**Serum organic acids in male race walkers the morning after a race walk versus before**

Male student race-walking athletes gave fasting serum on the morning of a race walk, before exercising, and again fasting the next morning, 22 hours after the walk. A targeted LC-MS/MS panel measured organic acids, sugars and short- and medium-chain fatty acids.

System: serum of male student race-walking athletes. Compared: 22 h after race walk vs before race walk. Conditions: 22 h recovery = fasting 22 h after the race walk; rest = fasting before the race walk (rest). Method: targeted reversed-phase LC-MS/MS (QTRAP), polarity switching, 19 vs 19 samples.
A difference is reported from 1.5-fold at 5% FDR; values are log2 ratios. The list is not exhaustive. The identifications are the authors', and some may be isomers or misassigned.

Of 63 compounds compared, 3 were higher and none lower in “22 h recovery” than in “rest”.

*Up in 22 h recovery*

| Metabolite | Log2 ratio |
| --- | --- |
| Oxalic acid | +0.9 |
| cis-Aconitic acid | +0.8 |
| Gluconic acid | +0.6 |

Modest differences remain the next morning: oxalic acid, the citric acid cycle intermediate cis-aconitic acid and gluconic acid are higher than before exercise.